Acetylpolyamine aminohydrolase (aphA) in Pseudomonas aeruginosa [A0A0H2ZKC9]

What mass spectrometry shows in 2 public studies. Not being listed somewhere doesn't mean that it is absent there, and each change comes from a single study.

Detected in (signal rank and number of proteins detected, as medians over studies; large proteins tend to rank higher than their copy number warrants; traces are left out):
- pellicle biofilm	#1200 of 1800 (1 study)

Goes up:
- Pseudomonas aeruginosa UCBPP-PA14 cells in MOPS minimal medium; transition to carbon starvation (immediately after switch) vs 48 h nitrogen starvation: 2.1× (n=4)
- Pseudomonas aeruginosa UCBPP-PA14 cells in MOPS minimal medium; 24 h carbon starvation (after nitrogen starvation) vs 48 h nitrogen starvation: 2.1× (n=4)
- Pseudomonas aeruginosa UCBPP-PA14 cells in MOPS minimal medium; nutrient-replete growth vs 48 h nitrogen starvation: 1.6× (n=4)